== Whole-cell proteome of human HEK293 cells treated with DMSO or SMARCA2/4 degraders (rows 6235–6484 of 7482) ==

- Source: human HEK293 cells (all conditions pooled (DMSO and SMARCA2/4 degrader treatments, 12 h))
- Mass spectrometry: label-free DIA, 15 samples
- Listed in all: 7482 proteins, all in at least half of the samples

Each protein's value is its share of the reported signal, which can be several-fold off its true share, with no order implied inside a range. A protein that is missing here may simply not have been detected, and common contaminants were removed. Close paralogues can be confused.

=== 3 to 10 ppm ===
- ABCA3
- ACBD6
- ACTMAP
- ACVR1
- ACYP2
- ADCK2
- ADIPOR2
- AFF1
- AFTPH
- AGAP1
- ANKRD11
- AP1AR
- AP4M1
- APBB2
- ARAP1
- ARHGAP12
- ARHGAP8
- ARL10
- ARL14EP
- ARMC9
- ASB3
- ASPM
- ATF2
- ATF7
- ATG2B
- ATP1A3
- AVEN
- B3GNT2
- BCL2
- BLOC1S4
- BRWD1
- BTBD2
- BTN3A3/BTN3A2
- CCDC138
- CCDC186
- CCM2
- CCNQ
- CD99L2
- CDH1
- CDH3
- CEBPA
- CELSR2
- CEP78
- CHDH
- CHM
- CHMP4C
- CLMN
- CLYBL
- COBLL1
- COL1A1
- COMMD6
- CORO2B
- CPEB4
- CSNK1G2
- CUEDC1
- CXCL16
- DAB2
- DCDC2
- DCLK1
- DDX59
- DIP2A
- DIS3L2
- DNAJB2
- DOCK4
- DOCK8
- DPH5
- DYNC2H1
- E2F3
- EDEM1
- EFNA5
- ELOVL1
- ENPEP
- ENSEMBL:ENSBTAP00000013050
- EXTL3
- F8A1
- FANCG
- FBXL12
- FIRRM
- FNTB
- GALNT10
- GARRE1
- GMEB1
- GMPR
- GNA12
- GPN3
- GRAMD4
- GSE1
- HAUS2
- HAUS3
- HDDC3
- HERPUD1
- HOXB7
- HTD2
- IFRD1
- IFT140
- IFT81
- IMPACT
- INO80C
- INPP5F
- INTS6L
- ITPKA
- ITPRIPL2
- JCAD
- JMJD1C
- KDM4B
- KIFAP3
- KPNA5
- L3MBTL4
- LCMT2
- LDLR
- LIMCH1
- LIN9
- LRATD2
- MAGI1
- MANBAL
- MANEAL
- MAOB
- MAP9
- MARK1
- MBD4
- MED26
- MEIS1
- MELTF
- MIF4GD
- MIS18BP1
- MKLN1
- MOCS3
- MRTFA
- MTCL2
- MTG2
- MTMR3
- MYO10
- MZT2B/MZT2A
- NAF1
- NDFIP1
- NECTIN1
- NQO2
- NRBF2
- NUDT16
- OSBP2
- OSBPL5
- OSBPL6
- OTUD5
- OTUD7B
- OXR1
- PAFAH2
- PAN2
- PCNX3
- PDRG1
- PHACTR4
- PHLDB3
- PIAS2
- PIKFYVE
- PLEKHF2
- PLXDC2
- POLR3G
- PPP1R35
- PPP3CC
- PPTC7
- PRADC1
- PSTPIP2
- PUSL1
- RAD51
- RAF1
- RBM24/RBM38
- RBM47
- RBM4B
- RBP7
- RC3H1
- REXO1
- RGP1
- RHBDF2
- RHOU
- RLF
- RNFT1
- ROR2
- RPAP1
- RPAP2
- RUNX2
- RXYLT1
- SALL1
- SAMD9
- SAYSD1
- SCLY
- SDK2
- SEMA4B
- SERPINE2
- SH3BP1
- SH3KBP1
- SH3PXD2B
- SIDT2
- SLAIN1
- SLC25A29
- SLC2A13
- SLC39A1
- SLC47A1
- SLC6A9
- SMARCAD1
- SMARCD3
- SMG1
- SMG7
- SOS1
- SPHK2
- SPIN2A/SPIN2B
- SREBF2
- SSH3
- STAMBPL1
- STRA6
- STX2
- SUFU
- SYTL4
- TAF8
- TAF9
- TBC1D2B
- TFPT
- THAP12
- TMED8
- TMEM101
- TMEM242
- TRAPPC10
- TRIM2
- TRIP10
- TRIT1
- TSC22D4
- TSPYL2
- TTC21B
- TTC28
- TTC38
- TTI1
- TUFT1
- TXNDC11
- UBE2G1
- UBP1
- UCK1
- UEVLD
- URGCP
- VPS37B
- WBP4
- WDR24
- WDR54
- WDR59
- YY2
- ZCCHC2
- ZCCHC4
- ZNF385A
- ZNF507
- ZNF524
- ZRSR2
- ZSCAN26
- ZZZ3